## Chaetomium thermophilum CTHT_0065300 (Aminopeptidase-like protein)

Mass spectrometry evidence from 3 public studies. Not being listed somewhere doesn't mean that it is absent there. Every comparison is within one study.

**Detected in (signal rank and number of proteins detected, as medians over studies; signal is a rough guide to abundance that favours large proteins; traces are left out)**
* mycelium	no. 440 of 3700 (1 study)
* cultured cells	no. 940 of 5000 (1 study)

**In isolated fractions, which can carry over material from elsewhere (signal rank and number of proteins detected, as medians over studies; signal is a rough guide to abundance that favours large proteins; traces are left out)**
* cultured cells, high-molecular-weight SEC fractions	no. 420 of 3000 (1 study)